psme3ip1, PSME3-interacting protein isoform X2, Danio rerio

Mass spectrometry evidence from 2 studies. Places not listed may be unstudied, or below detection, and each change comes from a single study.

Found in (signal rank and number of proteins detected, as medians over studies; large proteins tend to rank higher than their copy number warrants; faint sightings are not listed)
- embryo: #1800 of 3800 (1 study)
- PAC2 cells: #4400 of 6400 (1 study)

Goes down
- zebrafish PAC2 embryonic cell line cultured cells; day 14 (stationary phase) vs day 8 (exponential phase): 1.6-fold (n=4)